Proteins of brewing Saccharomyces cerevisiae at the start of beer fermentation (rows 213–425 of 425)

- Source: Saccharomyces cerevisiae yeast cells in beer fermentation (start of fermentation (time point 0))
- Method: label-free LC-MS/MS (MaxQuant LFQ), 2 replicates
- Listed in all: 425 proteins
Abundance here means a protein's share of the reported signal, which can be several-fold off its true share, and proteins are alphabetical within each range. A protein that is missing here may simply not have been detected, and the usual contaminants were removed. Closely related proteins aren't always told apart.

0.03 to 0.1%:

| symbol | protein id | name |
| --- | --- | --- |
| ADE3 | P07245 | C-1-tetrahydrofolate synthase, cytoplasmic |
| ADO1 | P47143 | Adenosine kinase |
| APE1 | P14904 | Vacuolar aminopeptidase 1 |
| APE2 | P32454 | Aminopeptidase 2, mitochondrial |
| APE3 | P37302 | Aminopeptidase Y |
| CPR6 | P53691 | Peptidyl-prolyl cis-trans isomerase CPR6 |
| CRN1 | Q06440 | Coronin-like protein |
| DED1 | P06634 | ATP-dependent RNA helicase DED1 |
| DED81 | P38707 | Asparagine--tRNA ligase, cytoplasmic |
| DPS1 | P04802 | Aspartate--tRNA ligase, cytoplasmic |
| ECM33 | P38248 | Cell wall protein ECM33 |
| EGD1 | Q02642 | Nascent polypeptide-associated complex subunit beta-1 |
| ERG20 | P08524 | Farnesyl pyrophosphate synthase |
| FRD1 | P32614 | Fumarate reductase 1 |
| FRS2 | P15625 | Phenylalanine--tRNA ligase alpha subunit |
| GPD1 | Q00055 | Glycerol-3-phosphate dehydrogenase [NAD(+)] 1 |
| HMF1 | P40037 | Protein HMF1 |
| HSP82 | P02829 | ATP-dependent molecular chaperone HSP82 |
| HYP2 | P23301 | Eukaryotic translation initiation factor 5A-1 |
| KES1 | P35844 | Oxysterol-binding protein homolog 4 |
| KRS1 | P15180 | Lysine--tRNA ligase, cytoplasmic |
| LAP3 | Q01532 | Cysteine proteinase 1, mitochondrial |
| LAT1 | P12695 | Dihydrolipoyllysine-residue acetyltransferase component of pyruvate dehydrogenase complex, mitochondrial |
| LEU2 | P04173 | 3-isopropylmalate dehydrogenase |
| LSP1 | Q12230 | Sphingolipid long chain base-responsive protein LSP1 |
| MGE1 | P38523 | GrpE protein homolog, mitochondrial |
| NOP58 | Q12499 | Nucleolar protein 58 |
| PRE9 | P23638 | Proteasome subunit alpha type-3 |
| PRO2 | P54885 | Gamma-glutamyl phosphate reductase |
| PRX1 | P34227 | Peroxiredoxin PRX1, mitochondrial |
| PUP2 | P32379 | Proteasome subunit alpha type-5 |
| RPG1 | P38249 | Eukaryotic translation initiation factor 3 subunit A |
| RPL16A | P26784 | Large ribosomal subunit protein uL13A |
| RPL8B | P29453 | Large ribosomal subunit protein eL8B |
| RPP1A | P05318 | Large ribosomal subunit protein P1A |
| RPS1B | P23248 | Small ribosomal subunit protein eS1B |
| RTC3 | P38804 | Restriction of telomere capping protein 3 |
| SEC13 | Q04491 | Protein transport protein SEC13 |
| SEC14 | P24280 | SEC14 cytosolic factor |
| SEC27 | P41811 | Coatomer subunit beta' |
| SER33 | P40510 | D-3-phosphoglycerate dehydrogenase 2 |
| SHM1 | P37292 | Serine hydroxymethyltransferase, mitochondrial |
| STM1 | P39015 | Suppressor protein STM1 |
| THS1 | P04801 | Threonine--tRNA ligase, cytoplasmic |
| TIF5 | P38431 | Eukaryotic translation initiation factor 5 |
| TRP5 | P00931 | Tryptophan synthase |
| VMA13 | P41807 | V-type proton ATPase subunit H |
| VMA7 | P39111 | V-type proton ATPase subunit F |
| VPH1 | P32563 | V-type proton ATPase subunit a, vacuolar isoform |
| YHR020W | P38708 | Putative proline--tRNA ligase YHR020W |
| YMR226C | Q05016 | NADP-dependent 3-hydroxy acid dehydrogenase |
| ZWF1 | P11412 | Glucose-6-phosphate 1-dehydrogenase |

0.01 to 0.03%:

| symbol | accession | protein |
| --- | --- | --- |
| AAT2 | P23542 | Aspartate aminotransferase, cytoplasmic |
| ABP1 | P15891 | Actin-binding protein |
| ADE16 | P54113 | Bifunctional purine biosynthesis protein ADE16 |
| ADE57 | P07244 | Bifunctional purine biosynthetic protein ADE5,7 |
| ADH3 | P07246 | Alcohol dehydrogenase 3, mitochondrial |
| ADH5 | P38113 | Alcohol dehydrogenase 5 |
| AHP1 | P38013 | Peroxiredoxin AHP1 |
| AIM17 | P23180 | Probable oxidoreductase AIM17 |
| ALD4 | P46367 | Potassium-activated aldehyde dehydrogenase, mitochondrial |
| APA1 | P16550 | Protein APA1 |
| ARF1 | P11076 | ADP-ribosylation factor 1 |
| ARO3 | P14843 | Phospho-2-dehydro-3-deoxyheptonate aldolase, phenylalanine-inhibited |
| ASN1 | P49089 | Asparagine synthetase [glutamine-hydrolyzing] 1 |
| ASN2 | P49090 | Asparagine synthetase [glutamine-hydrolyzing] 2 |
| CAP2 | P13517 | F-actin-capping protein subunit beta |
| CCS1 | P40202 | Superoxide dismutase 1 copper chaperone |
| CCT2 | P39076 | T-complex protein 1 subunit beta |
| CCT8 | P47079 | T-complex protein 1 subunit theta |
| CIT1 | P00890 | Citrate synthase, mitochondrial |
| COR1 | P07256 | Cytochrome b-c1 complex subunit 1, mitochondrial |
| CSS1 | P40442 | Secreted protein CSS1 |
| DBP2 | P24783 | ATP-dependent RNA helicase DBP2 |
| ERG1 | P32476 | Squalene epoxidase ERG1 |
| ERG11 | P10614 | Lanosterol 14-alpha demethylase CYP51 |
| FAA4 | P47912 | Long-chain-fatty-acid--CoA ligase 4 |
| FUR1 | P18562 | Uracil phosphoribosyltransferase |
| GCD11 | P32481 | Eukaryotic translation initiation factor 2 subunit gamma |
| GLR1 | P41921 | Glutathione reductase |
| GLY1 | P37303 | Low specificity L-threonine aldolase |
| GPP2 | P40106 | Glycerol-1-phosphate phosphohydrolase 2 |
| GRX1 | P25373 | Glutaredoxin-1 |
| GUK1 | P15454 | Guanylate kinase |
| GVP36 | P40531 | Protein GVP36 |
| HHT1 | P61830 | Histone H3 |
| HIS4 | P00815 | Histidine biosynthesis trifunctional protein |
| HSP31 | Q04432 | Glutathione-independent glyoxalase HSP31 |
| HSP78 | P33416 | Heat shock protein 78, mitochondrial |
| HTA2/HTA1 | P04912 | Histone H2A.2 |
| IDH1 | P28834 | Isocitrate dehydrogenase [NAD] subunit 1, mitochondrial |
| IDI1 | P15496 | Isopentenyl-diphosphate delta-isomerase |
| ILS1 | P09436 | Isoleucine--tRNA ligase, cytoplasmic |
| ILV1 | P00927 | Threonine dehydratase, mitochondrial |
| KAP123 | P40069 | Importin subunit beta-4 |
| LEU1 | P07264 | 3-isopropylmalate dehydratase |
| LEU4 | P06208 | 2-isopropylmalate synthase |
| LYS12 | P40495 | Homoisocitrate dehydrogenase, mitochondrial |
| MES1 | P00958 | Methionine--tRNA ligase, cytoplasmic |
| MET10 | P39692 | Sulfite reductase [NADPH] flavoprotein component |
| MET5 | P47169 | Sulfite reductase [NADPH] subunit beta |
| MRP8 | P35719 | Uncharacterized protein MRP8 |
| MTC1 | P47018 | Maintenance of telomere capping protein 1 |
| MVD1 | P32377 | Diphosphomevalonate decarboxylase |
| NAP1 | P25293 | Nucleosome assembly protein |
| NHP2 | P32495 | H/ACA ribonucleoprotein complex subunit NHP2 |
| NOP1 | P15646 | rRNA 2'-O-methyltransferase fibrillarin |
| NOP56 | Q12460 | Nucleolar protein 56 |
| NPL3 | Q01560 | Serine/arginine (SR)-type shuttling mRNA binding protein NPL3 |
| PMI40 | P29952 | Mannose-6-phosphate isomerase |
| PRC1 | P00729 | Carboxypeptidase Y |
| PRE3 | P38624 | Proteasome subunit beta type-1 |
| PRE5 | P40302 | Proteasome subunit alpha type-6 |
| PRT1 | P06103 | Eukaryotic translation initiation factor 3 subunit B |
| PST2 | Q12335 | Protoplast secreted protein 2 |
| QCR2 | P07257 | Cytochrome b-c1 complex subunit 2, mitochondrial |
| RPN1 | P38764 | 26S proteasome regulatory subunit RPN1 |
| RPN11 | P43588 | Ubiquitin carboxyl-terminal hydrolase RPN11 |
| RPO26 | P20435 | DNA-directed RNA polymerases I, II, and III subunit RPABC2 |
| RPT3 | P33298 | 26S proteasome regulatory subunit 6B homolog |
| RPT5 | P33297 | 26S proteasome regulatory subunit 6A |
| SBP1 | P10080 | Single-stranded nucleic acid-binding protein |
| SEC31 | P38968 | Protein transport protein SEC31 |
| SEC4 | P07560 | Ras-related protein SEC4 |
| SHM2 | P37291 | Serine hydroxymethyltransferase, cytosolic |
| SOD2 | P00447 | Superoxide dismutase [Mn], mitochondrial |
| SPE3 | Q12074 | Spermidine synthase SPE3 |
| SRV2 | P17555 | Adenylyl cyclase-associated protein |
| SUI2 | P20459 | Eukaryotic translation initiation factor 2 subunit alpha |
| TIF34 | P40217 | Eukaryotic translation initiation factor 3 subunit I |
| TIF6 | Q12522 | Eukaryotic translation initiation factor 6 |
| TOM40 | P23644 | Mitochondrial import receptor subunit TOM40 |
| TRP2 | P00899 | Anthranilate synthase component 1 |
| TRX2 | P22803 | Thioredoxin-2 |
| TUB2 | P02557 | Tubulin beta chain |
| TUF1 | P02992 | Elongation factor Tu, mitochondrial |
| URA5 | P13298 | Orotate phosphoribosyltransferase 1 |
| VPS1 | P21576 | Vacuolar protein sorting-associated protein 1 |
| YDJ1 | P25491 | Mitochondrial protein import protein MAS5 |
| YGL039W | P53183 | Putative uncharacterized oxidoreductase YGL039W |
| YHB1 | P39676 | Flavohemoprotein |
| YMR090W | Q04304 | UPF0659 protein YMR090W |
| YMR315W | Q04869 | Uncharacterized protein YMR315W |
| YPL225W | Q08971 | Protein PBDC1 homolog |
| YPR1 | Q12458 | Aldehyde reductase YPR1 |
| YRA1 | Q12159 | RNA annealing protein YRA1 |

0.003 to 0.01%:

| symbol | accession | protein |
| --- | --- | --- |
| ABF2 | Q02486 | ARS-binding factor 2, mitochondrial |
| ACO2 | P39533 | Homocitrate dehydratase, mitochondrial |
| ADE12 | P80210 | Adenylosuccinate synthetase |
| ADE17 | P38009 | Bifunctional purine biosynthesis protein ADE17 |
| ARB1 | P40024 | ABC transporter ATP-binding protein ARB1 |
| ARO1 | P08566 | Pentafunctional AROM polypeptide |
| CAM1 | P29547 | Elongation factor 1-gamma 1 |
| CLC1 | P17891 | Clathrin light chain |
| CSR1 | Q06705 | Phosphatidylinositol transfer protein CSR1 |
| CYB5 | P40312 | Cytochrome b5 |
| DLD3 | P39976 | D-2-hydroxyglutarate--pyruvate transhydrogenase DLD3 |
| DOG1/DOG2 | P38774 | 2-deoxyglucose-6-phosphate phosphatase 1 |
| ECM29 | P38737 | Proteasome component ECM29 |
| GLC3 | P32775 | 1,4-alpha-glucan-branching enzyme |
| GLO1 | P50107 | Glyoxalase I |
| GRE3 | P38715 | NADPH-dependent aldose reductase GRE3 |
| HEM15 | P16622 | Ferrochelatase, mitochondrial |
| HEM2 | P05373 | Delta-aminolevulinic acid dehydratase |
| HIS3 | P06633 | Imidazoleglycerol-phosphate dehydratase |
| HNT1 | Q04344 | Adenosine 5'-monophosphoramidase HNT1 |
| HTS1 | P07263 | Histidine--tRNA ligase, mitochondrial |
| HYR1 | P40581 | Glutathione peroxidase-like peroxiredoxin HYR1 |
| KGD2 | P19262 | Dihydrolipoyllysine-residue succinyltransferase component of 2-oxoglutarate dehydrogenase complex, mitochondrial |
| LSC2 | P53312 | Succinate--CoA ligase [ADP-forming] subunit beta, mitochondrial |
| LYS9 | P38999 | Saccharopine dehydrogenase [NADP(+), L-glutamate-forming] |
| MAE1 | P36013 | NAD-dependent malic enzyme, mitochondrial |
| MAL31 | P38156 | Maltose permease MAL31 |
| MDH3 | P32419 | Malate dehydrogenase, peroxisomal |
| MLC1 | P53141 | Myosin light chain 1 |
| MRT4 | P33201 | Ribosome assembly factor MRT4 |
| NPT1 | P39683 | Nicotinate phosphoribosyltransferase |
| PDX1 | P16451 | Pyruvate dehydrogenase complex protein X component, mitochondrial |
| PHB1 | P40961 | Prohibitin-1 |
| PRE10 | P21242 | Probable proteasome subunit alpha type-7 |
| PRE7 | P23724 | Proteasome subunit beta type-6 |
| PWP1 | P21304 | Periodic tryptophan protein 1 |
| RDL1 | Q12305 | Thiosulfate:glutathione sulfurtransferase |
| RKI1 | Q12189 | Ribose-5-phosphate isomerase |
| RLI1 | Q03195 | Translation initiation factor RLI1 |
| RPN8 | Q08723 | 26S proteasome regulatory subunit RPN8 |
| RPT2 | P40327 | 26S proteasome regulatory subunit 4 homolog |
| RVB2 | Q12464 | RuvB-like protein 2 |
| SAC6 | P32599 | Fimbrin |
| SBA1 | P28707 | Co-chaperone protein SBA1 |
| SCS2 | P40075 | Vesicle-associated membrane protein-associated protein SCS2 |
| SEC23 | P15303 | Protein transport protein SEC23 |
| SEC28 | P40509 | Coatomer subunit epsilon |
| SUB2 | Q07478 | ATP-dependent RNA helicase SUB2 |
| TFS1 | P14306 | Carboxypeptidase Y inhibitor |
| TIF11 | P38912 | Eukaryotic translation initiation factor 1A |
| TIM44 | Q01852 | Mitochondrial import inner membrane translocase subunit TIM44 |
| TMA20 | P89886 | Translation machinery-associated protein 20 |
| TOM22 | P49334 | Mitochondrial import receptor subunit TOM22 |
| TOM70 | P07213 | Mitochondrial import receptor subunit TOM70 |
| TPS1 | Q00764 | Alpha,alpha-trehalose-phosphate synthase [UDP-forming] 56 kDa subunit |
| TSL1 | P38427 | Trehalose synthase complex regulatory subunit TSL1 |
| TYS1 | P36421 | Tyrosine--tRNA ligase, cytoplasmic |
| UBC1 | P21734 | Ubiquitin-conjugating enzyme E2 1 |
| VPS74 | Q06385 | Vacuolar protein sorting-associated protein 74 |
| YKT6 | P36015 | Synaptobrevin homolog YKT6 |
| YMR099C | Q03161 | Glucose-6-phosphate 1-epimerase |
| YNL134C | P53912 | Uncharacterized protein YNL134C |
| ZPR1 | P53303 | Zinc finger chaperone ZPR1 |

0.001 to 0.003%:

| gene name | accession | protein name |
| --- | --- | --- |
| AMS1 | P22855 | Alpha-mannosidase |
| CAR2 | P07991 | Ornithine aminotransferase |
| ERV25 | P54837 | Endoplasmic reticulum vesicle protein 25 |
| GLT1 | Q12680 | Glutamate synthase [NADH] |